Pseudomonas putida hsdS (Type I restriction-modification system, S subunit)

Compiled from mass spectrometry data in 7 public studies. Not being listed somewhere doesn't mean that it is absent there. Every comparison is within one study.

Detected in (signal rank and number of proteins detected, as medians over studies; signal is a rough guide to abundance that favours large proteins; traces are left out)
  cultured cells — #1300 of 2000 (5 studies, 860 to 1600)

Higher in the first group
  engineered Pseudomonas putida KT2440 strain grown in M9 minimal medium | p-coumarate added to D-alanine and L-malate vs D-alanine and L-malate alone | 3.3x (n=3)

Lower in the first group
  Pseudomonas putida KT2440 wild-type strain cultures | acetate vs glucose as carbon source | 2.2x (n=3)
  Pseudomonas putida KT2440 engineered strain 2595 | 24 h vs 8 h in deepwell plates | 2x (n=3)
  Pseudomonas putida KT2440 engineered strain 2595 | 48 h vs 8 h in deepwell plates | 1.8x (n=3)